== Proteins in laser-microdissected cerebral arteries from non-demented human cortex ==

Formalin-fixed, paraffin-embedded sections of human cerebral cortex from non-demented donors were stained for alpha-smooth muscle actin to pick out arteries. The artery walls were cut out by laser microdissection and analysed by label-free DIA-PASEF mass spectrometry. Because only a small area of tissue is collected, the list covers mainly the more abundant proteins.

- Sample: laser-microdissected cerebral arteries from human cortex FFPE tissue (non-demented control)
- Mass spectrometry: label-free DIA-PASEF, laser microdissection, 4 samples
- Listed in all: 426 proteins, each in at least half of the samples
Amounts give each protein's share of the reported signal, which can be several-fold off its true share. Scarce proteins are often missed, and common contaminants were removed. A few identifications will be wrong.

rank	symbol	description	abundance (%)
1	HBB	Hemoglobin subunit beta	31
2	HBA1	Hemoglobin subunit alpha	16
3	TPM1	Tropomyosin alpha-1 chain	2.7
4	HBD	Hemoglobin subunit delta	2
5	ACTB/ACTG1	Actin, cytoplasmic 1	1.7
6	PRDX2	Peroxiredoxin-2	1.5
7	NEFM	Neurofilament medium polypeptide	1.4
8	UBB/UBC/RPS27A/…	Polyubiquitin-B	1.3
9	GFAP	Glial fibrillary acidic protein	1.3
10	VIM	Vimentin	1.2
11	H3-7	Histone H3-7	0.88
12	GAPDH	Glyceraldehyde-3-phosphate dehydrogenase	0.86
13	H4C1	Histone H4	0.84
14	H2AC4/H2AC25/H2AC6	Histone H2A type 1-B/E	0.72
15	ALB	Albumin	0.7
16	TUBB	Tubulin beta chain	0.7
17	DPYSL2	Dihydropyrimidinase-related protein 2	0.67
18	H2BC11/H2BC17/H2BC3/…	Histone H2B type 1-J	0.53
19	SLC4A1	Band 3 anion transport protein	0.51
20	MBP	Myelin basic protein	0.5
21	ATP5F1B	ATP synthase F(1) complex subunit beta, mitochondrial	0.49
22	COL4A1	Collagen alpha-1(IV) chain	0.47
23	COL4A2	Collagen alpha-2(IV) chain	0.4
24	PRDX1	Peroxiredoxin-1	0.36
25	HSPA8	Heat shock cognate 71 kDa protein	0.36
26	TUBA1A	Tubulin alpha-1A chain	0.35
27	PKM	Pyruvate kinase PKM	0.35
28	TUBB4A	Tubulin beta-4A chain	0.34
29	CA1	Carbonic anhydrase 1	0.33
30	TUBA4A	Tubulin alpha-4A chain	0.33
31	LMNA	Prelamin-A/C	0.29
32	ALDOC	Fructose-bisphosphate aldolase C	0.28
33	COL1A2	Collagen alpha-2(I) chain	0.28
34	COL6A3	Collagen alpha-3(VI) chain	0.26
35	ACTN4	Alpha-actinin-4	0.26
36	EEF1A2	Elongation factor 1-alpha 2	0.24
37	CA2	Carbonic anhydrase 2	0.23
38	ALDOA	Fructose-bisphosphate aldolase A	0.22
39	COL6A1	Collagen alpha-1(VI) chain	0.22
40	CNP	2',3'-cyclic-nucleotide 3'-phosphodiesterase	0.22
41	HSPG2	Basement membrane-specific heparan sulfate proteoglycan core protein	0.21
42	LAMB2	Laminin subunit beta-2	0.21
43	INA	Alpha-internexin	0.21
44	MYL6	Myosin light polypeptide 6	0.2
45	TRAP1	Heat shock protein 75 kDa, mitochondrial	0.2
46	TPI1	Triosephosphate isomerase	0.2
47	MYH9	Myosin-9	0.2
48	ENO1	Alpha-enolase	0.19
49	NME1	Nucleoside diphosphate kinase A	0.19
50	LAMC1	Laminin subunit gamma-1	0.19
51	NID1	Nidogen-1	0.18
52	ATP5F1A	ATP synthase F(1) complex subunit alpha, mitochondrial	0.18
53	CAT	Catalase	0.18
54	HSPB1	Heat shock protein beta-1	0.18
55	MYH11	Myosin-11	0.17
56	NEFL	Neurofilament light polypeptide	0.17
57	CSTB	Cystatin-B	0.17
58	TUBB4B	Tubulin beta-4B chain	0.17
59	S100A8	Protein S100-A8	0.17
60	CBR1	Carbonyl reductase [NADPH] 1	0.16
61	NEFH	Neurofilament heavy polypeptide	0.16
62	TPM4	Tropomyosin alpha-4 chain	0.16
63	CAVIN3	Caveolae-associated protein 3	0.16
64	HBG1/HBG2	Hemoglobin subunit gamma-1	0.15
65	FLNA	Filamin-A	0.15
66	TUBB2A	Tubulin beta-2A chain	0.15
67	GLUL	Glutamine synthetase	0.14
68	SPTB	Spectrin beta chain, erythrocytic	0.14
69	YWHAE	14-3-3 protein epsilon	0.14
70	CAVIN1	Caveolae-associated protein 1	0.14
71	CKB	Creatine kinase B-type	0.14
72	H1-4/H1-3/H1-2	Histone H1.4	0.13
73	ATP1A1	Sodium/potassium-transporting ATPase subunit alpha-1	0.13
74	FGA	Fibrinogen alpha chain	0.13
75	MYL9	Myosin regulatory light polypeptide 9	0.13
76	COL6A2	Collagen alpha-2(VI) chain	0.13
77	SLC2A1	Solute carrier family 2, facilitated glucose transporter member 1	0.13
78	H2AZ1/H2AZ2	Histone H2A.Z	0.13
79	PGK1	Phosphoglycerate kinase 1	0.13
80	EHD2	EH domain-containing protein 2	0.13
81	LAMA5	Laminin subunit alpha-5	0.13
82	DDAH1	N(G),N(G)-dimethylarginine dimethylaminohydrolase 1	0.12
83	SPTBN1	Spectrin beta chain, non-erythrocytic 1	0.12
84	ANXA5	Annexin A5	0.12
85	SPTA1	Spectrin alpha chain, erythrocytic 1	0.11
86	PRDX6	Peroxiredoxin-6	0.11
87	PLEC	Plectin	0.11
88	LDHB	L-lactate dehydrogenase B chain	0.11
89	GSN	Gelsolin	0.11
90	BLVRB	Flavin reductase (NADPH)	0.11
91	PPIA	Peptidyl-prolyl cis-trans isomerase A	0.11
92	NFASC	Neurofascin	0.11
93	SPTAN1	Spectrin alpha chain, non-erythrocytic 1	0.11
94	HSPA1A/HSPA1B	Heat shock 70 kDa protein 1A	0.11
95	ANK1	Ankyrin-1	0.1
96	MDH1	Malate dehydrogenase, cytoplasmic	0.1
97	CRYAB	Alpha-crystallin B chain	0.1
98	VCP	Transitional endoplasmic reticulum ATPase	0.1
99	TUBB3	Tubulin beta-3 chain	0.1
100	FGG	Fibrinogen gamma chain	0.1
101	ANXA2	Annexin A2	0.099
102	YWHAZ	14-3-3 protein zeta/delta	0.099
103	FTL	Ferritin light chain	0.098
104	TLN1	Talin-1	0.098
105	EIF4A2	Eukaryotic initiation factor 4A-II	0.096
106	GLUD1	Glutamate dehydrogenase 1, mitochondrial	0.095
107	ENO2	Gamma-enolase	0.094
108	PRDX3	Thioredoxin-dependent peroxide reductase, mitochondrial	0.093
109	GOT1	Aspartate aminotransferase, cytoplasmic	0.092
110	VCL	Vinculin	0.091
111	BPGM	Bisphosphoglycerate mutase	0.09
112	MDH2	Malate dehydrogenase, mitochondrial	0.089
113	HADHB	Trifunctional enzyme subunit beta, mitochondrial	0.089
114	COL18A1	Collagen alpha-1(XVIII) chain	0.088
115	PFN1	Profilin-1	0.088
116	ANXA6	Annexin A6	0.088
117	HSP90AA1	Heat shock protein HSP 90-alpha	0.087
118	STXBP1	Syntaxin-binding protein 1	0.086
119	CAMK2A	Calcium/calmodulin-dependent protein kinase type II subunit alpha	0.085
120	STX1B	Syntaxin-1B	0.084
121	AOC3	Amine oxidase [copper-containing] 3	0.084
122	A2M	Alpha-2-macroglobulin	0.082
123	HSP90AB1	Heat shock protein HSP 90-beta	0.082
124	ATP1A2	Sodium/potassium-transporting ATPase subunit alpha-2	0.081
125	S100A9	Protein S100-A9	0.08
126	FTH1	Ferritin heavy chain	0.08
127	OMG	Oligodendrocyte-myelin glycoprotein	0.08
128	MYLK	Myosin light chain kinase, smooth muscle	0.08
129	LGALS7	Galectin-7	0.08
130	TNR	Tenascin-R	0.08
131	TKT	Transketolase	0.078
132	GDI1	Rab GDP dissociation inhibitor alpha	0.078
133	DSP	Desmoplakin	0.078
134	GNAO1	Guanine nucleotide-binding protein G(o) subunit alpha	0.078
135	COL1A1	Collagen alpha-1(I) chain	0.076
136	YWHAG	14-3-3 protein gamma	0.076
137	AHNAK	Neuroblast differentiation-associated protein AHNAK	0.075
138	ACO2	Aconitate hydratase, mitochondrial	0.073
139	GPI	Glucose-6-phosphate isomerase	0.072
140	NPEPPS	Puromycin-sensitive aminopeptidase	0.072
141	MAPK1	Mitogen-activated protein kinase 1	0.072
142	PGAM1	Phosphoglycerate mutase 1	0.071
143	AHCYL1	S-adenosylhomocysteine hydrolase-like protein 1	0.068
144	IGHA1	Immunoglobulin heavy constant alpha 1	0.067
145	THY1	Thy-1 membrane glycoprotein	0.064
146	VCAN	Versican core protein	0.063
147	FN1	Fibronectin	0.063
148	CLTC	Clathrin heavy chain 1	0.062
149	HSPA5	Endoplasmic reticulum chaperone BiP	0.062
150	CLU	Clusterin	0.062
151	PLP1	Myelin proteolipid protein	0.062
152	TINAGL1	Tubulointerstitial nephritis antigen-like	0.061
153	TALDO1	Transaldolase	0.061
154	TGM2	Protein-glutamine gamma-glutamyltransferase 2	0.061
155	RRAS	Ras-related protein R-Ras	0.06
156	SYN1	Synapsin-1	0.059
157	FBN1	Fibrillin-1	0.059
158	SORBS2	Sorbin and SH3 domain-containing protein 2	0.059
159	ACTN1	Alpha-actinin-1	0.058
160	CS	Citrate synthase, mitochondrial	0.057
161	LMNB2	Lamin-B2	0.056
162	UQCRC1	Cytochrome b-c1 complex subunit 1, mitochondrial	0.055
163	TUFM	Elongation factor Tu, mitochondrial	0.055
164	PPP3CA	Protein phosphatase 3 catalytic subunit alpha	0.054
165	BCAM	Basal cell adhesion molecule	0.054
166	S100B	Protein S100-B	0.053
167	HNRNPH1/HNRNPH2	Heterogeneous nuclear ribonucleoprotein H	0.053
168	NID2	Nidogen-2	0.053
169	PYGB	Glycogen phosphorylase, brain form	0.053
170	SNCA	Alpha-synuclein	0.052
171	ATP1B1	Sodium/potassium-transporting ATPase subunit beta-1	0.052
172	IGHG1	Immunoglobulin heavy constant gamma 1	0.052
173	TNS1	Tensin-1	0.051
174	SOD2	Superoxide dismutase [Mn], mitochondrial	0.051
175	MCAM	Cell surface glycoprotein MUC18	0.051
176	GSTO1	Glutathione S-transferase omega-1	0.05
177	HNRNPA2B1	Heterogeneous nuclear ribonucleoproteins A2/B1	0.049
178	ALDH4A1	Delta-1-pyrroline-5-carboxylate dehydrogenase, mitochondrial	0.049
179	GSTP1	Glutathione S-transferase P	0.049
180	ATP5PB	ATP synthase peripheral stalk subunit b, mitochondrial	0.049
181	CYB5R3	NADH-cytochrome b5 reductase 3	0.049
182	EMILIN1	EMILIN-1	0.048
183	ANXA1	Annexin A1	0.047
184	SH3GL2	Endophilin-A1	0.047
185	HSPA9	Stress-70 protein, mitochondrial	0.047
186	TXN	Thioredoxin	0.047
187	MIF	Macrophage migration inhibitory factor	0.047
188	RAB11A/RAB11B	Ras-related protein Rab-11A	0.047
189	GANAB	Neutral alpha-glucosidase AB	0.047
190	ANK2	Ankyrin-2	0.047
191	ARG1	Arginase-1	0.046
192	HNRNPU	Heterogeneous nuclear ribonucleoprotein U	0.046
193	AGRN	Agrin	0.045
194	EEF1G	Elongation factor 1-gamma	0.045
195	CALM1/CALM2/CALM3	Calmodulin-1	0.044
196	PARK7	Parkinson disease protein 7	0.044
197	NSF	Vesicle-fusing ATPase	0.044
198	FABP7	Fatty acid-binding protein, brain	0.043
199	FABP5	Fatty acid-binding protein 5	0.043
200	CTSB	Cathepsin B	0.043
201	PGD	6-phosphogluconate dehydrogenase, decarboxylating	0.043
202	GOT2	Aspartate aminotransferase, mitochondrial	0.043
203	DES	Desmin	0.043
204	PHGDH	D-3-phosphoglycerate dehydrogenase	0.042
205	AHCY	Adenosylhomocysteinase	0.042
206	HSP90B1	Endoplasmin	0.041
207	BASP1	Brain acid soluble protein 1	0.041
208	HK1	Hexokinase-1	0.041
209	FSCN1	Fascin	0.041
210	ATP5F1D	ATP synthase F(1) complex subunit delta, mitochondrial	0.041
211	PEBP1	Phosphatidylethanolamine-binding protein 1	0.04
212	GDI2	Rab GDP dissociation inhibitor beta	0.04
213	PHB1	Prohibitin 1	0.04
214	ALDH2	Aldehyde dehydrogenase, mitochondrial	0.04
215	CNTN1	Contactin-1	0.04
216	GNAI2	Guanine nucleotide-binding protein G(i) subunit alpha-2	0.039
217	PDIA3	Protein disulfide-isomerase A3	0.039
218	HSPE1	10 kDa heat shock protein, mitochondrial	0.039
219	EEF1A1/EEF1A1P5	Elongation factor 1-alpha 1	0.039
220	SNAP25	Synaptosomal-associated protein 25	0.039
221	ALDH9A1	4-trimethylaminobutyraldehyde dehydrogenase	0.039
222	LDHA	L-lactate dehydrogenase A chain	0.039
223	PCMT1	Protein-L-isoaspartate(D-aspartate) O-methyltransferase	0.039
224	SEPTIN2	Septin-2	0.039
225	MAPT	Microtubule-associated protein tau	0.038
226	LGALS1	Galectin-1	0.038
227	DYNC1H1	Cytoplasmic dynein 1 heavy chain 1	0.038
228	MOG	Myelin-oligodendrocyte glycoprotein	0.038
229	SELENBP1	Methanethiol oxidase	0.038
230	HSPA2	Heat shock-related 70 kDa protein 2	0.037
231	CAPZA2	F-actin-capping protein subunit alpha-2	0.037
232	NDUFA13	NADH dehydrogenase [ubiquinone] 1 alpha subcomplex subunit 13	0.037
233	RDX	Radixin	0.037
234	AMPH	Amphiphysin	0.037
235	LGALS3	Galectin-3	0.037
236	HNRNPK	Heterogeneous nuclear ribonucleoprotein K	0.037
237	PRELP	Prolargin	0.037
238	HADHA	Trifunctional enzyme subunit alpha, mitochondrial	0.036
239	AP2B1	AP-2 complex subunit beta	0.036
240	ATP6V1B2	V-type proton ATPase subunit B, brain isoform	0.036
241	UBA1	Ubiquitin-like modifier-activating enzyme 1	0.036
242	COL14A1	Collagen alpha-1(XIV) chain	0.035
243	DNM1	Dynamin-1	0.035
244	EPHX1	Epoxide hydrolase 1	0.035
245	UCHL1	Ubiquitin carboxyl-terminal hydrolase isozyme L1	0.034
246	SLC3A2	Amino acid transporter heavy chain SLC3A2	0.034
247	WDR1	WD repeat-containing protein 1	0.034
248	IGSF8	Immunoglobulin superfamily member 8	0.034
249	C3	Complement C3	0.033
250	DCTN1	Dynactin subunit 1	0.033
251	CAPN1	Calpain-1 catalytic subunit	0.033
252	BLMH	Bleomycin hydrolase	0.033
253	SRI	Sorcin	0.033
254	RNH1	Ribonuclease inhibitor	0.033
255	CFL1	Cofilin-1	0.033
256	PSMA1	Proteasome subunit alpha type-1	0.033
257	CKMT1A	Creatine kinase U-type, mitochondrial	0.032
258	TAGLN	Transgelin	0.032
259	HSPA12A	Heat shock 70 kDa protein 12A	0.032
260	STOM	Stomatin	0.032
261	BSG	Basigin	0.032
262	CNDP2	Cytosolic non-specific dipeptidase	0.032
263	UTRN	Utrophin	0.032
264	HAPLN2	Hyaluronan and proteoglycan link protein 2	0.032
265	TPPP	Tubulin polymerization-promoting protein	0.031
266	IGHM	Immunoglobulin heavy constant mu	0.031
267	ALDH7A1	Alpha-aminoadipic semialdehyde dehydrogenase	0.031
268	ESD	S-formylglutathione hydrolase	0.031
269	EEF2	Elongation factor 2	0.031
270	G6PD	Glucose-6-phosphate 1-dehydrogenase	0.031
271	RPN1	Dolichyl-diphosphooligosaccharide--protein glycosyltransferase subunit 1	0.031
272	NDUFS1	NADH-ubiquinone oxidoreductase 75 kDa subunit, mitochondrial	0.031
273	ARHGDIA	Rho GDP-dissociation inhibitor 1	0.03
274	MAP1B	Microtubule-associated protein 1B	0.03
275	PYGM	Glycogen phosphorylase, muscle form	0.03
276	HSPD1	60 kDa heat shock protein, mitochondrial	0.03
277	PPP2R1A	Serine/threonine-protein phosphatase 2A 65 kDa regulatory subunit A alpha isoform	0.03
278	CCT2	T-complex protein 1 subunit beta	0.03
279	IDH2	Isocitrate dehydrogenase [NADP], mitochondrial	0.03
280	SIRPA	Tyrosine-protein phosphatase non-receptor type substrate 1	0.029
281	VAMP2	Vesicle-associated membrane protein 2	0.029
282	GNB1	Guanine nucleotide-binding protein G(I)/G(S)/G(T) subunit beta-1	0.029
283	MT-CO2	Cytochrome c oxidase subunit 2	0.029
284	CCT6A	T-complex protein 1 subunit zeta	0.029
285	CYC1	Cytochrome c1, heme protein, mitochondrial	0.029
286	RPSA	Small ribosomal subunit protein uS2	0.028
287	QDPR	Dihydropteridine reductase	0.028
288	CTSD	Cathepsin D	0.028
289	VDAC2	Non-selective voltage-gated ion channel VDAC2	0.028
290	RPS20	Small ribosomal subunit protein uS10	0.028
291	SLC1A3	Excitatory amino acid transporter 1	0.028
292	ABHD14B	Putative protein-lysine deacylase ABHD14B	0.028
293	ADD1	Alpha-adducin	0.027
294	ALDH1A1	Aldehyde dehydrogenase 1A1	0.027
295	PTK2	Focal adhesion kinase 1	0.027
296	YWHAH	14-3-3 protein eta	0.027
297	TCP1	T-complex protein 1 subunit alpha	0.027
298	NCL	Nucleolin	0.026
299	SNCG	Gamma-synuclein	0.026
300	PGLS	6-phosphogluconolactonase	0.026
301	RTN4	Reticulon-4	0.026
302	PFKM	ATP-dependent 6-phosphofructokinase, muscle type	0.025
303	ATP6V1A	V-type proton ATPase catalytic subunit A	0.025
304	ITGA7	Integrin alpha-7	0.025
305	PRPSAP2	Phosphoribosyl pyrophosphate synthase-associated protein 2	0.025
306	C4A/C4B	Complement C4-A	0.025
307	RSU1	Ras suppressor protein 1	0.025
308	MAG	Myelin-associated glycoprotein	0.024
309	ACAT1	Acetyl-CoA acetyltransferase, mitochondrial	0.024
310	PSMD6	26S proteasome non-ATPase regulatory subunit 6	0.024
311	DHX9	ATP-dependent RNA helicase A	0.024
312	NDRG2	Protein NDRG2	0.024
313	CCT5	T-complex protein 1 subunit epsilon	0.024
314	CRTAC1	Cartilage acidic protein 1	0.024
315	MAP1A	Microtubule-associated protein 1A	0.024
316	F13A1	Coagulation factor XIII A chain	0.023
317	UGP2	UTP--glucose-1-phosphate uridylyltransferase	0.023
318	SERPINA1	Alpha-1-antitrypsin	0.022
319	SRSF3	Serine/arginine-rich splicing factor 3	0.022
320	COL12A1	Collagen alpha-1(XII) chain	0.022
321	MACROH2A1	Core histone macro-H2A.1	0.022
322	BCAN	Brevican core protein	0.022
323	FLOT2	Flotillin-2	0.022
324	APOE	Apolipoprotein E	0.022
325	PDHA1	Pyruvate dehydrogenase E1 component subunit alpha, somatic form, mitochondrial	0.022
326	MYO1C	Unconventional myosin-Ic	0.022
327	PDIA6	Protein disulfide-isomerase A6	0.022
328	KBTBD11	Kelch repeat and BTB domain-containing protein 11	0.021
329	CADM4	Cell adhesion molecule 4	0.021
330	CYCS	Cytochrome c	0.021
331	FLNB	Filamin-B	0.021
332	DLST	Dihydrolipoyllysine-residue succinyltransferase component of 2-oxoglutarate dehydrogenase complex, mitochondrial	0.021
333	CCT8	T-complex protein 1 subunit theta	0.021
334	AP2S1	AP-2 complex subunit sigma	0.02
335	FGB	Fibrinogen beta chain	0.02
336	VWF	von Willebrand factor	0.02
337	CCT7	T-complex protein 1 subunit eta	0.02
338	ETFB	Electron transfer flavoprotein subunit beta	0.02
339	PHB2	Prohibitin-2	0.02
340	L1CAM	Neural cell adhesion molecule L1	0.019
341	PTPRZ1	Receptor-type tyrosine-protein phosphatase zeta	0.019
342	HNRNPA3	Heterogeneous nuclear ribonucleoprotein A3	0.019
343	CRMP1	Dihydropyrimidinase-related protein 1	0.019
344	DDX39A/DDX39B	ATP-dependent RNA helicase DDX39A	0.019
345	ALDH1L1	Cytosolic 10-formyltetrahydrofolate dehydrogenase	0.019
346	SYNM	Synemin	0.019
347	KPNB1	Importin subunit beta-1	0.019
348	STIP1	Stress-induced-phosphoprotein 1	0.019
349	PDLIM7	PDZ and LIM domain protein 7	0.018
350	MAP4	Microtubule-associated protein 4	0.017
351	LANCL1	Glutathione S-transferase LANCL1	0.017
352	RYR2	Ryanodine receptor 2	0.017
353	CANX	Calnexin	0.017
354	AKR1A1	Aldo-keto reductase family 1 member A1	0.017
355	ABR	Active breakpoint cluster region-related protein	0.017
356	UQCRC2	Cytochrome b-c1 complex subunit 2, mitochondrial	0.017
357	RAN	GTP-binding nuclear protein Ran	0.016
358	RPL7	Large ribosomal subunit protein uL30	0.016
359	SFPQ	Splicing factor, proline- and glutamine-rich	0.016
360	AP2M1	AP-2 complex subunit mu	0.016
361	SEPTIN7	Septin-7	0.016
362	PDXK	Pyridoxal kinase	0.016
363	CTBP1	C-terminal-binding protein 1	0.016
364	ACTR3	Actin-related protein 3	0.015
365	TYMP	Thymidine phosphorylase	0.015
366	STMN1	Stathmin	0.014
367	SIRT2	NAD-dependent protein deacetylase sirtuin-2	0.014
368	RAB7A	Ras-related protein Rab-7a	0.014
369	STX1A	Syntaxin-1A	0.014
370	SFXN3	Sideroflexin-3	0.014
371	AZGP1	Zinc-alpha-2-glycoprotein	0.014
372	EPB41L3	Band 4.1-like protein 3	0.014
373	PRDX5	Peroxiredoxin-5, mitochondrial	0.014
374	DNM1L	Dynamin-1-like protein	0.013
375	PABPC1	Polyadenylate-binding protein 1	0.013
376	RAB10	Ras-related protein Rab-10	0.013
377	ATP6V1D	V-type proton ATPase subunit D	0.013
378	JUP	Junction plakoglobin	0.013
379	ALDH6A1	Methylmalonate-semialdehyde/malonate-semialdehyde dehydrogenase [acylating], mitochondrial	0.013
380	HSPB6	Heat shock protein beta-6	0.013
381	ARF3/ARF1	ADP-ribosylation factor 3	0.012
382	CRYM	Ketimine reductase mu-crystallin	0.012
383	PALM	Paralemmin-1	0.012
384	CDC42	Cell division control protein 42 homolog	0.011
385	PSMB1	Proteasome subunit beta type-1	0.011
386	PRKAR2B	cAMP-dependent protein kinase type II-beta regulatory subunit	0.011
387	NAP1L4	Nucleosome assembly protein 1-like 4	0.011
388	MVP	Major vault protein	0.011
389	USP5	Ubiquitin carboxyl-terminal hydrolase 5	0.01
390	AKR1C3/AKR1C1	Aldo-keto reductase family 1 member C3	0.01
391	MAOB	Amine oxidase [flavin-containing] B	0.01
392	PEA15	Astrocytic phosphoprotein PEA-15	0.01
393	UBE2N	Ubiquitin-conjugating enzyme E2 N	0.01
394	PDLIM5	PDZ and LIM domain protein 5	0.01
395	C1QC	Complement C1q subcomponent subunit C	0.01
396	PSAT1	Phosphoserine aminotransferase	0.01
397	CAND1	Cullin-associated NEDD8-dissociated protein 1	0.01
398	AK1	Adenylate kinase isoenzyme 1	0.01
399	PURA	Transcriptional activator protein Pur-alpha	0.0095
400	VAPA	Vesicle-associated membrane protein-associated protein A	0.0092
401	SEPTIN11	Septin-11	0.0091
402	PDHB	Pyruvate dehydrogenase E1 component subunit beta, mitochondrial	0.0089
403	NEDD8	Ubiquitin-like protein NEDD8	0.0088
404	RAP1B/RAP1A	Ras-related protein Rap-1b	0.0087
405	PACSIN1	Protein kinase C and casein kinase substrate in neurons protein 1	0.0084
406	PRKAR1A	cAMP-dependent protein kinase type I-alpha regulatory subunit	0.0081
407	ATIC	Bifunctional purine biosynthesis protein ATIC	0.008
408	GPM6A	Neuronal membrane glycoprotein M6-a	0.0075
409	ARHGAP1	Rho GTPase-activating protein 1	0.0075
410	CNTN2	Contactin-2	0.0072
411	SLC12A5	Solute carrier family 12 member 5	0.007
412	PSMD11	26S proteasome non-ATPase regulatory subunit 11	0.007
413	ENDOD1	Endonuclease domain-containing 1 protein	0.0066
414	ATP5PO	ATP synthase peripheral stalk subunit OSCP, mitochondrial	0.0064
415	PDCD6	Programmed cell death protein 6	0.0063
416	ENPP6	Glycerophosphocholine cholinephosphodiesterase ENPP6	0.0063
417	ACADVL	Very long-chain specific acyl-CoA dehydrogenase, mitochondrial	0.0062
418	ACOT7	Cytosolic acyl coenzyme A thioester hydrolase	0.0059
419	CMPK1	UMP-CMP kinase	0.0057
420	ALDH1L2	Mitochondrial 10-formyltetrahydrofolate dehydrogenase	0.0054
421	SEPTIN8	Septin-8	0.0051
422	DLG1	Disks large homolog 1	0.0051
423	ADD3	Gamma-adducin	0.0051
424	GET3	ATPase GET3	0.0042
425	DPYSL5	Dihydropyrimidinase-related protein 5	0.0038
426	PAFAH1B3	Platelet-activating factor acetylhydrolase IB subunit alpha1	0.0036

Hemoglobin chains lead the list, along with the red-cell proteins band 3 and carbonic anhydrase 1 and some albumin, which reflects blood held in the vessel lumen. The vessel wall itself shows up as tropomyosin, myosin light chains and basement-membrane components such as collagen IV, laminin beta-2 and perlecan. Neurofilament, GFAP and myelin basic protein show that some surrounding brain tissue was cut along with the vessel.